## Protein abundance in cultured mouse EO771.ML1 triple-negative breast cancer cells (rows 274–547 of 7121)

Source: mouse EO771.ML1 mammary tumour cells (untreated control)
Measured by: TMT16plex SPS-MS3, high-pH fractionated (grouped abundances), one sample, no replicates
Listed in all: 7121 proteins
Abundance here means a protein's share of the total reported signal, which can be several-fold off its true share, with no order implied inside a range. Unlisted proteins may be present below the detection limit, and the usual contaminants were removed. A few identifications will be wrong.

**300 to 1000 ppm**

| Gene | Description |
| --- | --- |
| 9030624J02Rik | VPS35 endosomal protein sorting factor-like |
| Aacs | Acetoacetyl-CoA synthetase |
| Abcf1 | ATP-binding cassette sub-family F member 1 |
| Acin1 | Apoptotic chromatin condensation inducer in the nucleus |
| Aco2 | Aconitate hydratase, mitochondrial |
| Actr3 | Uncharacterized protein |
| Akap9 | A-kinase anchor protein 9 |
| Aldh18a1 | Delta-1-pyrroline-5-carboxylate synthase |
| Aldh1l2 | Mitochondrial 10-formyltetrahydrofolate dehydrogenase |
| Aldh2 | Aldehyde dehydrogenase 2, mitochondrial, isoform CRA_b |
| Aldh9a1 | Aldedh domain-containing protein |
| Ankfy1 | Rabankyrin-5 |
| Anpep | Aminopeptidase N |
| Anxa1 | Annexin |
| Ap2a1 | AP-2 complex subunit alpha-1 |
| Ap2b1 | AP complex subunit beta |
| Ap3b1 | AP-3 complex subunit beta-1 |
| Arfgef2 | Brefeldin A-inhibited guanine nucleotide-exchange protein 2 |
| Arhgdia | Rho GDP-dissociation inhibitor 1 |
| Arid1a | AT-rich interactive domain-containing protein 1A |
| Arpc2 | Actin-related protein 2/3 complex subunit 2 |
| Atp2a2 | Sarcoplasmic/endoplasmic reticulum calcium ATPase 2 |
| Atp5c1 | ATP synthase subunit gamma |
| Baiap2 | BAR/IMD domain-containing adapter protein 2 |
| Bod1l | Biorientation of chromosomes in cell division protein 1-like 1 |
| Bptf | Bromodomain PHD finger transcription factor |
| Btaf1 | TBP-associated factor 170 |
| Bzw1 | Basic leucine zipper and W2 domain-containing protein 1 |
| C1qbp | Complement component 1 Q subcomponent-binding protein, mitochondrial |
| Cacybp | Calcyclin-binding protein |
| Calu | Calumenin, isoform CRA_a |
| Cap1 | Adenylyl cyclase-associated protein 1 |
| Caprin1 | Caprin-1 |
| Cavin1 | Caveolae-associated protein 1 |
| Ccar2 | Cell cycle and apoptosis regulator protein 2 |
| Cdk1 | Cyclin-dependent kinase 1 |
| Cebpz | CCAAT/enhancer-binding protein zeta |
| Cenpf | Centromere protein F |
| Cep170 | Centrosomal protein of 170 kDa |
| Chd8 | Chromodomain-helicase-DNA-binding protein 8 |
| Cit | Citron Rho-interacting kinase |
| Ckap4 | Cytoskeleton-associated protein 4 |
| Cobll1 | Cordon-bleu protein-like 1 |
| Copb1 | Coatomer subunit beta |
| Copb2 | Coatomer subunit beta' |
| Copg1 | Coatomer subunit gamma-1 |
| Csde1 | Uncharacterized protein |
| Ctps1 | CTP synthase 1 |
| Cul3 | MKIAA0617 protein |
| Cul4b | Cullin-4B |
| Cul5 | Cullin-5 |
| Dars1 | Aspartate--tRNA ligase, cytoplasmic |
| Dctn1 | Dynactin subunit 1 |
| Ddx27 | Probable ATP-dependent RNA helicase DDX27 |
| Ddx46 | Probable ATP-dependent RNA helicase DDX46 |
| Dld | Dihydrolipoyl dehydrogenase, mitochondrial |
| Dnaja1 | DnaJ homolog subfamily A member 1 |
| Dnaja2 | Uncharacterized protein |
| Dnajc7 | Uncharacterized protein |
| Dock7 | Dedicator of cytokinesis protein 7 |
| Dock9 | Dedicator of cytokinesis protein 9 |
| Eef1b | Elongation factor 1-beta |
| Eef1d | Elongation factor 1-delta |
| Ehd1 | EH-domain containing 1 |
| Eif2a | Eukaryotic translation initiation factor 2A |
| Eif2s1 | Eukaryotic translation initiation factor 2 subunit 1 |
| Eif3d | Eukaryotic translation initiation factor 3 subunit D |
| Eif3e | Eukaryotic translation initiation factor 3 subunit E |
| Eif3i | Eukaryotic translation initiation factor 3 subunit I |
| Eif4g2 | Eukaryotic translation initiation factor 4, gamma 2 |
| Erc1 | ELKS/Rab6-interacting/CAST family member 1 |
| Etf1 | eRF1_1 domain-containing protein |
| Farsb | B5 domain-containing protein |
| Fkbp10 | Peptidyl-prolyl cis-trans isomerase FKBP10 |
| Flii | Protein flightless-1 homolog |
| Fscn1 | Fascin |
| G3bp1 | MKIAA4115 protein |
| Ganab | Alpha glucosidase 2 alpha neutral subunit |
| Gapvd1 | GTPase-activating protein and VPS9 domain-containing protein 1 |
| Gars1 | Glycine--tRNA ligase |
| Gart | Trifunctional purine biosynthetic protein adenosine-3 |
| Gemin5 | Gem-associated protein 5 |
| Glg1 | Golgi apparatus protein 1 |
| Gls | Glutaminase kidney isoform, mitochondrial |
| Glud1 | Glutamate dehydrogenase 1, mitochondrial |
| Gmps | Guanine monphosphate synthetase |
| Golga3 | Golgin subfamily A member 3 |
| Got2 | Aspartate aminotransferase, mitochondrial |
| Gpi | Glucose-6-phosphate isomerase |
| Gstp1 | Glutathione S-transferase P 1 |
| Gtf2i | General transcription factor II-I |
| Gtpbp4 | GTP-binding protein 4 |
| Hadha | Trifunctional enzyme subunit alpha, mitochondrial |
| Hdgf | Hepatoma-derived growth factor |
| Heatr3 | HEAT repeat-containing protein 3 |
| Hectd1 | E3 ubiquitin-protein ligase HECTD1 |
| Hist1h1d | H15 domain-containing protein |
| Hist1h3d | Histone H3 |
| Hk1 | Hexokinase 1, isoform CRA_f |
| Hk2 | Hexokinase-2 |
| Hmgb1 | High mobility group box 1 |
| Hnrnpab | Heterogeneous nuclear ribonucleoprotein A/B, isoform CRA_c |
| Hspa4l | Heat shock 70 kDa protein 4L |
| Hyou1 | Hypoxia up-regulated protein 1 |
| Iars1 | Isoleucine--tRNA ligase, cytoplasmic |
| Idh1 | Isocitrate dehydrogenase |
| Impdh2 | Inosine-5'-monophosphate dehydrogenase |
| Ints1 | Integrator complex subunit 1 |
| Iqgap3 | IQ motif-containing GTPase-activating protein 3 |
| Itgb1 | Integrin beta-1 |
| Jak1 | Tyrosine-protein kinase |
| Kif15 | Kinesin-like protein KIF15 |
| Kif4 | Chromosome-associated kinesin KIF4 |
| Klc1 | Kinesin light chain 1 |
| Kntc1 | Kinetochore-associated protein 1 |
| Kpnb1 | Importin N-terminal domain-containing protein |
| Lama5 | Laminin subunit alpha-5 |
| Lamb1 | Laminin subunit beta-1 |
| Lamc1 | Laminin subunit gamma-1 |
| Lap3 | Cytosol aminopeptidase |
| Lonp1 | Lon protease homolog, mitochondrial |
| Lrrfip1 | Leucine-rich repeat flightless-interacting protein 1 |
| Lta4h | Leukotriene A-4 hydrolase |
| Ltn1 | E3 ubiquitin-protein ligase listerin |
| Map1a | Microtubule-associated protein 1A |
| Mcm2 | DNA replication licensing factor MCM2 |
| Mcm5 | DNA replication licensing factor MCM5 |
| Mov10 | Putative helicase MOV-10 |
| Msh6 | DNA mismatch repair protein |
| Mtdh | Protein LYRIC |
| Mtrex | Exosome RNA helicase MTR4 |
| Mvp | Major vault protein |
| Naa35 | N-alpha-acetyltransferase 35, NatC auxiliary subunit |
| Nampt | Nicotinamide phosphoribosyltransferase |
| Nat10 | RNA cytidine acetyltransferase |
| Ncapd2 | Condensin complex subunit 1 |
| Nln | Neurolysin, mitochondrial |
| Nolc1 | Nucleolar and coiled-body phosphoprotein 1 |
| Nomo1 | BOS complex subunit NOMO1 |
| Nop2 | Probable 28S rRNA (cytosine-C(5))-methyltransferase |
| Nop56 | Nucleolar protein 56 |
| Nop58 | Nucleolar protein 58 |
| Nrdc | Nardilysin |
| Nsf | Vesicle-fusing ATPase |
| Nudc | Nuclear migration protein nudC |
| Nup133 | Nuclear pore complex protein Nup133 |
| Nup214 | Nuclear pore complex protein Nup214 |
| Nup98 | Nuclear pore complex protein Nup98-Nup96 |
| Nvl | Nuclear valosin-containing protein-like |
| Ogdh | 2-oxoglutarate dehydrogenase complex component E1 |
| Ola1 | Obg-like ATPase 1 |
| Opa1 | Dynamin-like GTPase OPA1, mitochondrial |
| Park7 | Parkinson disease protein 7 homolog |
| Pbrm1 | Protein polybromo-1 |
| Pcbp2 | Poly(rC)-binding protein 2 |
| Pcx | Pyruvate carboxylase |
| Pdcd6ip | Pdcd6ip protein |
| Pdia6 | Protein disulfide-isomerase A6 |
| Pds5a | Sister chromatid cohesion protein PDS5 homolog A |
| Pdxdc1 | MCG129810, isoform CRA_c |
| Pgm2 | Pgm2 protein |
| Phf3 | PHD finger protein 3 |
| Pitrm1 | Presequence protease, mitochondrial |
| Pnpt1 | S1 motif domain-containing protein |
| Pola1 | DNA polymerase alpha catalytic subunit |
| Por | NADPH--cytochrome P450 reductase |
| Ppfibp1 | Liprin-beta-1 |
| Ppid | Peptidyl-prolyl cis-trans isomerase D |
| Ppp1r12a | Protein phosphatase 1 regulatory subunit 12A |
| Prmt1 | Protein arginine N-methyltransferase 1 |
| Prrc2a | Protein PRRC2A |
| Psma5 | Proteasome subunit alpha type-5 |
| Psmc2 | 26S proteasome regulatory subunit 7 |
| Psmc3 | 26S proteasome regulatory subunit 6A |
| Psmc5 | AAA domain-containing protein |
| Psmc6 | 26S proteasome regulatory subunit 10B |
| Psmd11 | MCG19050, isoform CRA_d |
| Psmd13 | 26S proteasome non-ATPase regulatory subunit 13 |
| Ptpn23 | Tyrosine-protein phosphatase non-receptor type 23 |
| Pus7 | Pseudouridylate synthase 7 homolog |
| Pygb | Alpha-1,4 glucan phosphorylase |
| Qars1 | Glutamine--tRNA ligase |
| Rab1 | RAB1A, member RAS oncogene family |
| Rab3gap2 | Rab3 GTPase-activating protein non-catalytic subunit |
| Rab7 | Ras-related protein Rab-7a |
| Rabgap1 | Rab GTPase-activating protein 1 |
| Rad50 | DNA repair protein RAD50 |
| Rangap1 | Rangap1 protein |
| Rars1 | Arginine--tRNA ligase, cytoplasmic |
| Rbm28 | RNA-binding protein 28 |
| Rcc2 | Protein RCC2 |
| Rif1 | Telomere-associated protein RIF1 |
| Rnh1 | Ribonuclease inhibitor |
| Rock2 | Rho-associated protein kinase 2 |
| Rpl10 | 60S ribosomal protein L10 |
| Rpl18a | 60S ribosomal protein L18a |
| Rpl30 | Large ribosomal subunit protein eL30 |
| Rpl32 | Large ribosomal subunit protein eL32 |
| Rpl6 | Large ribosomal subunit protein eL6 |
| Rpl9 | MCG10266, isoform CRA_a |
| Rps12 | 40S ribosomal protein S12 |
| Rps19 | Rps19 protein |
| Rps6ka3 | Ribosomal protein S6 kinase alpha-3 |
| Rrp12 | RRP12-like protein |
| Ruvbl1 | RuvB-like helicase |
| Sae1 | SUMO-activating enzyme subunit 1 |
| Safb2 | Scaffold attachment factor B2 |
| Scrib | Protein scribble homolog |
| Sec31a | Protein transport protein Sec31A |
| Septin9 | Septin-9 |
| Set | SET translocation |
| Sf3a1 | Splicing factor 3A subunit 1 |
| Sf3b3 | Splicing factor 3b, subunit 3 |
| Sfpq | Splicing factor, proline- and glutamine-rich |
| Slc25a5 | ADP/ATP translocase |
| Slc3a2 | Amino acid transporter heavy chain SLC3A2 |
| Slk | STE20-like serine/threonine-protein kinase |
| Smarca5 | SWI/SNF-related matrix-associated actin-dependent regulator of chromatin subfamily A member 5 |
| Smarcc2 | SWI/SNF complex subunit SMARCC2 |
| Snx5 | Sorting nexin |
| Spata5 | ATPase family protein 2 homolog |
| Srm | Spermidine synthase |
| Srp72 | Signal recognition particle subunit SRP72 |
| Sucla2 | Succinate--CoA ligase [ADP-forming] subunit beta, mitochondrial |
| Supt16 | SPT16, facilitates chromatin-remodeling subunit |
| Sympk | Symplekin |
| Syncrip | Heterogeneous nuclear ribonucleoprotein Q |
| Tagln2 | Transgelin-2 |
| Tars1 | Threonine--tRNA ligase 1, cytoplasmic |
| Tax1bp1 | Tax1-binding protein 1 homolog |
| Tes | Tes protein |
| Thoc2 | THO complex subunit 2 |
| Tmem214 | Transmembrane protein 214 |
| Tnks1bp1 | 182 kDa tankyrase-1-binding protein |
| Tomm70 | Mitochondrial import receptor subunit TOM70 |
| Top2b | DNA topoisomerase 2-beta |
| Tpt1 | Translationally-controlled tumor protein |
| Tpx2 | Targeting protein for Xklp2 |
| Trim28 | Tripartite motif-containing 28 |
| Trip11 | Thyroid hormone receptor interactor 11 |
| Trrap | Transformation/transcription domain-associated protein |
| Tuba1a | Tubulin alpha-1A chain |
| Tufm | Elongation factor Tu, mitochondrial |
| Uaca | Uveal autoantigen with coiled-coil domains and ankyrin repeats |
| Uba2 | SUMO-activating enzyme subunit 2 |
| Uba6 | Ubiquitin-like modifier-activating enzyme 6 |
| Ubap2l | Ubiquitin-associated protein 2-like |
| Ube2o | (E3-independent) E2 ubiquitin-conjugating enzyme UBE2O |
| Ubr2 | E3 ubiquitin-protein ligase UBR2 |
| Ubr5 | E3 ubiquitin-protein ligase UBR5 |
| Ubtf | Nucleolar transcription factor 1 |
| Uhrf1 | E3 ubiquitin-protein ligase UHRF1 |
| Upf1 | Regulator of nonsense transcripts 1 |
| Urb1 | Nucleolar pre-ribosomal-associated protein 1 |
| Usp15 | Ubiquitin carboxyl-terminal hydrolase 15 |
| Usp24 | Ubiquitin carboxyl-terminal hydrolase 24 |
| Usp5 | Ubiquitin carboxyl-terminal hydrolase |
| Utp14a | U3 small nucleolar RNA-associated protein 14 homolog A |
| Utp6 | U3 small nucleolar RNA-associated protein 6 homolog |
| Vps13c | Intermembrane lipid transfer protein VPS13C |
| Vps35 | Vacuolar protein sorting-associated protein 35 |
| Wapl | Wings apart-like protein homolog |
| Wdhd1 | WD repeat and HMG-box DNA-binding protein 1 |
| Wdr3 | WD repeat-containing protein 3 |
| Wnk1 | Serine/threonine-protein kinase WNK1 |
| Xdh | Xanthine dehydrogenase/oxidase |
| Xpo5 | Exportin-5 |
| Xrn2 | 5'-3' exoribonuclease 2 |
| Ybx1 | Y box protein 1 |
| Ywhab | 14-3-3 protein beta/alpha |
| Ywhah | 14-3-3 protein eta |
| Ywhaz | 14-3-3 protein zeta/delta |
| Zc3hav1 | Zinc finger CCCH-type antiviral protein 1 |
| Zfr | Zinc finger RNA binding protein |